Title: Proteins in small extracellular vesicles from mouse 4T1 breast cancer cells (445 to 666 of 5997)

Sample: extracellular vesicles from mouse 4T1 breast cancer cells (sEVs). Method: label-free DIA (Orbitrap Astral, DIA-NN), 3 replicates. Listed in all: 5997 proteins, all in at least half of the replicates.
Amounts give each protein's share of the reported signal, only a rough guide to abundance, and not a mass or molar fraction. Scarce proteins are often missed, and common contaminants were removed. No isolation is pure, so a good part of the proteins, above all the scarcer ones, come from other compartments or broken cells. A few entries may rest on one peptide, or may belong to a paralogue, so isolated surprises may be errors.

Capza1 (F-actin-capping protein subunit alpha-1) [P47753]: 330 ppm; Eng (Endoglin) [Q63961]: 330 ppm; Gnaq (Guanine nucleotide-binding protein G(q) subunit alpha) [P21279]: 330 ppm; Sf3b3 (Splicing factor 3B subunit 3) [Q921M3]: 330 ppm; Asah2 (Neutral ceramidase) [Q9JHE3]: 330 ppm; Serinc5 (Serine incorporator 5) [Q8BHJ6]: 330 ppm; Rpl39 (Large ribosomal subunit protein eL39) [P62892]: 330 ppm; Pef1 (Peflin) [Q8BFY6]: 330 ppm; Rab34 (Ras-related protein Rab-34) [Q64008]: 330 ppm; Tmem176b (Transmembrane protein 176B) [Q9R1Q6]: 330 ppm.
Slc7a6 (Y+L amino acid transporter 2) [Q8BGK6]: 330 ppm; Chmp1a (Charged multivesicular body protein 1a) [Q921W0]: 330 ppm; Ptges3 (Prostaglandin E synthase 3) [Q9R0Q7]: 320 ppm; Rtp4 (Receptor-transporting protein 4) [Q9ER80]: 320 ppm; Snrpd2 (Small nuclear ribonucleoprotein Sm D2) [P62317]: 320 ppm; Lnpep (Leucyl-cystinyl aminopeptidase) [Q8C129]: 320 ppm; Nap1l1 (Nucleosome assembly protein 1-like 1) [P28656]: 320 ppm; Moxd1 (DBH-like monooxygenase protein 1) [Q9CXI3]: 320 ppm; Psmd7 (26S proteasome non-ATPase regulatory subunit 7) [P26516]: 320 ppm; Copa (Coatomer subunit alpha) [Q8CIE6]: 320 ppm.
Gnai3 (Guanine nucleotide-binding protein G(i) subunit alpha-3) [Q9DC51]: 320 ppm; FAM120A (Constitutive coactivator of PPAR-gamma-like protein 1) [Q6A0A9]: 320 ppm; Stom (Stomatin) [P54116]: 320 ppm; Lamb3 (Laminin subunit beta-3) [Q61087]: 310 ppm; Psmd3 (26S proteasome non-ATPase regulatory subunit 3) [P14685]: 310 ppm; H2ax (Histone H2AX) [P27661]: 310 ppm; Tln1 (Talin-1) [P26039]: 310 ppm; Tubb4a (Tubulin beta-4A chain) [Q9D6F9]: 310 ppm; Stxbp3 (Syntaxin-binding protein 3) [Q60770]: 310 ppm; Pacsin3 (Protein kinase C and casein kinase II substrate protein 3) [Q99JB8]: 310 ppm.
Cnp (2',3'-cyclic-nucleotide 3'-phosphodiesterase) [P16330]: 310 ppm; Fat3 (Protocadherin Fat 3) [Q8BNA6]: 310 ppm; Hnrnpab (Heterogeneous nuclear ribonucleoprotein A/B) [Q99020]: 310 ppm; Pfkl (ATP-dependent 6-phosphofructokinase, liver type) [P12382]: 310 ppm; Psmb3 (Proteasome subunit beta type-3) [Q9R1P1]: 310 ppm; Tollip (Toll-interacting protein) [Q9QZ06]: 310 ppm; Chmp3 (Charged multivesicular body protein 3) [Q9CQ10]: 310 ppm; Ifitm2 (Interferon-induced transmembrane protein 2) [Q99J93]: 300 ppm; Epb41l2 (Band 4.1-like protein 2) [O70318]: 300 ppm; Ppid (Peptidyl-prolyl cis-trans isomerase D) [Q9CR16]: 300 ppm.
Rhoc (Rho-related GTP-binding protein RhoC) [Q62159]: 300 ppm; Ppp1ca (Serine/threonine-protein phosphatase PP1-alpha catalytic subunit) [P62137]: 300 ppm; Capg (Macrophage-capping protein) [P24452]: 300 ppm; G6pdx (Glucose-6-phosphate 1-dehydrogenase X) [Q00612]: 300 ppm; Niban2 (Protein Niban 2) [Q8R1F1]: 300 ppm; Vat1 (Synaptic vesicle membrane protein VAT-1 homolog) [Q62465]: 300 ppm; Akr1b1 (Aldo-keto reductase family 1 member B1) [P45376]: 300 ppm; Jup (Junction plakoglobin) [Q02257]: 300 ppm; Arpc4 (Actin-related protein 2/3 complex subunit 4) [P59999]: 300 ppm; Zdhhc20 (Palmitoyltransferase ZDHHC20) [Q5Y5T1]: 300 ppm.
Sf3b1 (Splicing factor 3B subunit 1) [Q99NB9]: 290 ppm; Eif3f (Eukaryotic translation initiation factor 3 subunit F) [Q9DCH4]: 290 ppm; Brox (BRO1 domain-containing protein BROX) [Q8K2Q7]: 290 ppm; Prps1 (Ribose-phosphate pyrophosphokinase 1) [Q9D7G0]: 290 ppm; Glipr2 (Golgi-associated plant pathogenesis-related protein 1) [Q9CYL5]: 290 ppm; Ubtd1 (Ubiquitin domain-containing protein 1) [Q91WB7]: 290 ppm; Psmb5 (Proteasome subunit beta type-5) [O55234]: 290 ppm; Naca (Nascent polypeptide-associated complex subunit alpha, muscle-specific form) [P70670]: 290 ppm; Pgam1 (Phosphoglycerate mutase 1) [Q9DBJ1]: 290 ppm; Mat2a (S-adenosylmethionine synthase isoform type-2) [Q3THS6]: 290 ppm.
Fhit (Bis(5'-adenosyl)-triphosphatase) [O89106]: 280 ppm; C4b (Complement C4-B) [P01029]: 280 ppm; Galk1 (Galactokinase) [Q9R0N0]: 280 ppm; Kpnb1 (Importin subunit beta-1) [P70168]: 280 ppm; Uevld (Ubiquitin-conjugating enzyme E2 variant 3) [Q3U1V6]: 280 ppm; Slc29a2 (Equilibrative nucleoside transporter 2) [Q61672]: 280 ppm; Acp1 (Low molecular weight phosphotyrosine protein phosphatase) [Q9D358]: 280 ppm; Hnrnpa2b1 (Heterogeneous nuclear ribonucleoproteins A2/B1) [O88569]: 280 ppm; Rab1a (Ras-related protein Rab-1A) [P62821]: 280 ppm; Nrp1 (Neuropilin-1) [P97333]: 280 ppm.
Mov10 (Putative helicase MOV-10) [P23249]: 280 ppm; Krt8 (Keratin, type II cytoskeletal 8) [P11679]: 280 ppm; Cyrib (CYFIP-related Rac1 interactor B) [Q921M7]: 280 ppm; Ocln (Occludin) [Q61146]: 280 ppm; Lman2 (Vesicular integral-membrane protein VIP36) [Q9DBH5]: 270 ppm; Marcks (Myristoylated alanine-rich C-kinase substrate) [P26645]: 270 ppm; Snx9 (Sorting nexin-9) [Q91VH2]: 270 ppm; Ddx17 (Probable ATP-dependent RNA helicase DDX17) [Q501J6]: 270 ppm; Gars1 (Glycine--tRNA ligase) [Q9CZD3]: 270 ppm; Csnk2a1 (Casein kinase II subunit alpha) [Q60737]: 270 ppm.
F3 (Tissue factor) [P20352]: 270 ppm; Eif3e (Eukaryotic translation initiation factor 3 subunit E) [P60229]: 270 ppm; Nherf1 (Na(+)/H(+) exchange regulatory cofactor NHE-RF1) [P70441]: 270 ppm; Hspa4 (Heat shock 70 kDa protein 4) [Q61316]: 270 ppm; Raet1c (Retinoic acid early-inducible protein 1-gamma) [O08604]: 270 ppm; Gpn3 (GPN-loop GTPase 3) [Q9D3W4]: 270 ppm, seen in 2 of 3; Lamp2 (Lysosome-associated membrane glycoprotein 2) [P17047]: 270 ppm; Slc38a2 (Sodium-coupled neutral amino acid symporter 2) [Q8CFE6]: 270 ppm; Atp1b1 (Sodium/potassium-transporting ATPase subunit beta-1) [P14094]: 270 ppm; Ppat (Amidophosphoribosyltransferase) [Q8CIH9]: 270 ppm.
Psmc4 (26S proteasome regulatory subunit 6B) [P54775]: 270 ppm; Parp4 (Protein mono-ADP-ribosyltransferase PARP4) [E9PYK3]: 260 ppm; Sntb2 (Beta-2-syntrophin) [Q61235]: 260 ppm; Snap23 (Synaptosomal-associated protein 23) [O09044]: 260 ppm; Gna13 (Guanine nucleotide-binding protein subunit alpha-13) [P27601]: 260 ppm; Actr3 (Actin-related protein 3) [Q99JY9]: 260 ppm; Plxna1 (Plexin-A1) [P70206]: 260 ppm; Cep55 (Centrosomal protein of 55 kDa) [Q8BT07]: 260 ppm; Flot2 (Flotillin-2) [Q60634]: 260 ppm; Flna (Filamin-A) [Q8BTM8]: 260 ppm.
Slc7a1 (High affinity cationic amino acid transporter 1) [Q09143]: 260 ppm; Gng10 (Guanine nucleotide-binding protein G(I)/G(S)/G(O) subunit gamma-10) [Q9CXP8]: 260 ppm; Xpnpep2 (Xaa-Pro aminopeptidase 2) [B1AVD1]: 260 ppm; Trim16 (Tripartite motif-containing protein 16) [Q99PP9]: 260 ppm; Txn (Thioredoxin) [P10639]: 260 ppm; Sars1 (Serine--tRNA ligase, cytoplasmic) [P26638]: 260 ppm; H3c2 (Histone H3.2) [P84228]: 250 ppm; Rtn4 (Reticulon-4) [Q99P72]: 250 ppm; Eif3l (Eukaryotic translation initiation factor 3 subunit L) [Q8QZY1]: 250 ppm; Ly75 (Lymphocyte antigen 75) [Q60767]: 250 ppm.
Wasf2 (Actin-binding protein WASF2) [Q8BH43]: 250 ppm; Psmd12 (26S proteasome non-ATPase regulatory subunit 12) [Q9D8W5]: 250 ppm; Gmps (GMP synthase [glutamine-hydrolyzing]) [Q3THK7]: 250 ppm; Itgb3 (Integrin beta-3) [O54890]: 250 ppm; Ccbe1 (Collagen and calcium-binding EGF domain-containing protein 1) [Q3MI99]: 250 ppm; Eif3k (Eukaryotic translation initiation factor 3 subunit K) [Q9DBZ5]: 250 ppm; Hspa2 (Heat shock-related 70 kDa protein 2) [P17156]: 250 ppm; Actn1 (Alpha-actinin-1) [Q7TPR4]: 250 ppm; Psmc5 (26S proteasome regulatory subunit 8) [P62196]: 250 ppm; Rbbp4 (Histone-binding protein RBBP4) [Q60972]: 250 ppm.
Fgfbp1 (Fibroblast growth factor-binding protein 1) [O70514]: 250 ppm; Lgals3 (Galectin-3) [P16110]: 250 ppm; Tmem54 (Transmembrane protein 54) [Q9D7S1]: 250 ppm; Dnaja2 (DnaJ homolog subfamily A member 2) [Q9QYJ0]: 250 ppm; Mcam (Cell surface glycoprotein MUC18) [Q8R2Y2]: 250 ppm; Sar1b (Small COPII coat GTPase SAR1B) [Q9CQC9]: 250 ppm; Ap2m1 (AP-2 complex subunit mu) [P84091]: 240 ppm; Rdx (Radixin) [P26043]: 240 ppm; Tpm1 (Tropomyosin alpha-1 chain) [P58771]: 240 ppm; Tfrc (Transferrin receptor protein 1) [Q62351]: 240 ppm.
Ldhb (L-lactate dehydrogenase B chain) [P16125]: 240 ppm; Txnl1 (Thioredoxin-like protein 1) [Q8CDN6]: 240 ppm; Arpc3 (Actin-related protein 2/3 complex subunit 3) [Q9JM76]: 240 ppm; Ap2s1 (AP-2 complex subunit sigma) [P62743]: 240 ppm; Rab35 (Ras-related protein Rab-35) [Q6PHN9]: 240 ppm; Snrpd3 (Small nuclear ribonucleoprotein Sm D3) [P62320]: 240 ppm; Plcb3 (1-phosphatidylinositol 4,5-bisphosphate phosphodiesterase beta-3) [P51432]: 240 ppm; Nutf2 (Nuclear transport factor 2) [P61971]: 240 ppm; Eef1b (Elongation factor 1-beta) [O70251]: 240 ppm; Rpl35a (Large ribosomal subunit protein eL33) [O55142]: 240 ppm.
Adss2 (Adenylosuccinate synthetase isozyme 2) [P46664]: 240 ppm; Axl (Tyrosine-protein kinase receptor UFO) [Q00993]: 240 ppm; Nars1 (Asparagine--tRNA ligase, cytoplasmic) [Q8BP47]: 240 ppm; Efnb1 (Ephrin-B1) [P52795]: 240 ppm; Rab18 (Ras-related protein Rab-18) [P35293]: 230 ppm; Rab8b (Ras-related protein Rab-8B) [P61028]: 230 ppm; Rab21 (Ras-related protein Rab-21) [P35282]: 230 ppm; Strap (Serine-threonine kinase receptor-associated protein) [Q9Z1Z2]: 230 ppm; Fam234a (Protein FAM234A) [Q8C0Z1]: 230 ppm; Atp6v0d1 (V-type proton ATPase subunit d 1) [P51863]: 230 ppm.
Pgd (6-phosphogluconate dehydrogenase, decarboxylating) [Q9DCD0]: 230 ppm; Eftud2 (116 kDa U5 small nuclear ribonucleoprotein component) [O08810]: 230 ppm; Carm1 (Histone-arginine methyltransferase CARM1) [Q9WVG6]: 230 ppm; Nectin2 (Nectin-2) [P32507]: 230 ppm; Ide (Insulin-degrading enzyme) [Q9JHR7]: 230 ppm; Rnh1 (Ribonuclease inhibitor) [Q91VI7]: 230 ppm; Slc12a7 (Solute carrier family 12 member 7) [Q9WVL3]: 230 ppm; Aida (Axin interactor, dorsalization-associated protein) [Q8C4Q6]: 230 ppm; Get3 (ATPase GET3) [O54984]: 230 ppm; Procr (Endothelial protein C receptor) [Q64695]: 230 ppm.
Ola1 (Obg-like ATPase 1) [Q9CZ30]: 230 ppm; Ap2a1 (AP-2 complex subunit alpha-1) [P17426]: 230 ppm; Tkt (Transketolase) [P40142]: 230 ppm; Gpm6b (Neuronal membrane glycoprotein M6-b) [P35803]: 230 ppm; Eif3b (Eukaryotic translation initiation factor 3 subunit B) [Q8JZQ9]: 230 ppm; Lrp1 (Prolow-density lipoprotein receptor-related protein 1) [Q91ZX7]: 230 ppm; Pdia3 (Protein disulfide-isomerase A3) [P27773]: 230 ppm; Septin2 (Septin-2) [P42208]: 230 ppm; Pgm1 (Phosphoglucomutase-1) [Q9D0F9]: 230 ppm; Mpp1 (55 kDa erythrocyte membrane protein) [P70290]: 230 ppm.
Cdc42bpb (Serine/threonine-protein kinase MRCK beta) [Q7TT50]: 230 ppm; Snrnp200 (U5 small nuclear ribonucleoprotein 200 kDa helicase) [Q6P4T2]: 230 ppm; H1-0 (Histone H1.0) [P10922]: 230 ppm; Col4a2 (Collagen alpha-2(IV) chain) [P08122]: 230 ppm; Enpp1 (Ectonucleotide pyrophosphatase/phosphodiesterase family member 1) [P06802]: 230 ppm; Ube2d3 (Ubiquitin-conjugating enzyme E2 D3) [P61079]: 230 ppm; Sdc1 (Syndecan-1) [P18828]: 220 ppm; Shisa4 (Protein shisa-4) [Q8CA71]: 220 ppm; Tars1 (Threonine--tRNA ligase 1, cytoplasmic) [Q9D0R2]: 220 ppm; Ostf1 (Osteoclast-stimulating factor 1) [Q62422]: 220 ppm.
Pcna (Proliferating cell nuclear antigen) [P17918]: 220 ppm; Nme1 (Nucleoside diphosphate kinase A) [P15532]: 220 ppm; U2af2 (Splicing factor U2AF 65 kDa subunit) [P26369]: 220 ppm; Sub1 (Activated RNA polymerase II transcriptional coactivator p15) [P11031]: 220 ppm; Slc39a14 (Metal cation symporter ZIP14) [Q75N73]: 220 ppm; Capzb (F-actin-capping protein subunit beta) [P47757]: 220 ppm; Srsf1 (Serine/arginine-rich splicing factor 1) [Q6PDM2]: 220 ppm; Bub3 (Mitotic checkpoint protein BUB3) [Q9WVA3]: 220 ppm; Rab32 (Ras-related protein Rab-32) [Q9CZE3]: 220 ppm; Fmnl3 (Formin-like protein 3) [Q6ZPF4]: 220 ppm.
Pafah1b3 (Platelet-activating factor acetylhydrolase IB subunit alpha1) [Q61205]: 220 ppm; Eif3d (Eukaryotic translation initiation factor 3 subunit D) [O70194]: 220 ppm; Nptn (Neuroplastin) [P97300]: 220 ppm; Plp2 (Proteolipid protein 2) [Q9R1Q7]: 220 ppm; Srsf2 (Serine/arginine-rich splicing factor 2) [Q62093]: 220 ppm; Parva (Alpha-parvin) [Q9EPC1]: 220 ppm; Has2 (Hyaluronan synthase 2) [P70312]: 220 ppm; Ipo7 (Importin-7) [Q9EPL8]: 220 ppm; Top1 (DNA topoisomerase 1) [Q04750]: 220 ppm; Rab23 (Ras-related protein Rab-23) [P35288]: 220 ppm.
Dhx9 (ATP-dependent RNA helicase A) [O70133]: 210 ppm; Actr2 (Actin-related protein 2) [P61161]: 210 ppm; Fkbp4 (Peptidyl-prolyl cis-trans isomerase FKBP4) [P30416]: 210 ppm; Anp32b (Acidic leucine-rich nuclear phosphoprotein 32 family member B) [Q9EST5]: 210 ppm; Dhx15 (ATP-dependent RNA helicase DHX15) [O35286]: 210 ppm; Rp2 (Protein XRP2) [Q9EPK2]: 210 ppm; Serinc1 (Serine incorporator 1) [Q9QZI8]: 210 ppm; Rpl24 (Large ribosomal subunit protein eL24) [Q8BP67]: 210 ppm; Pals2 (Protein PALS2) [Q9JLB0]: 210 ppm; Vcl (Vinculin) [Q64727]: 210 ppm.
Serpinf1 (Pigment epithelium-derived factor) [P97298]: 210 ppm; Mgat4b (Alpha-1,3-mannosyl-glycoprotein 4-beta-N-acetylglucosaminyltransferase B) [Q812F8]: 210 ppm; Itga1 (Integrin alpha-1) [Q3V3R4]: 210 ppm; Aqp1 (Aquaporin-1) [Q02013]: 210 ppm; Slc6a9 (Sodium- and chloride-dependent glycine transporter 1) [P28571]: 210 ppm; Cldn12 (Claudin-12) [Q9ET43]: 210 ppm; Tmed9 (Transmembrane emp24 domain-containing protein 9) [Q99KF1]: 210 ppm; Ddx3x (ATP-dependent RNA helicase DDX3X) [Q62167]: 210 ppm; Farsb (Phenylalanine--tRNA ligase beta subunit) [Q9WUA2]: 210 ppm; Rab6a (Ras-related protein Rab-6A) [P35279]: 210 ppm.
Ephb4 (Ephrin type-B receptor 4) [P54761]: 210 ppm; Plcd3 (1-phosphatidylinositol 4,5-bisphosphate phosphodiesterase delta-3) [Q8K2J0]: 210 ppm.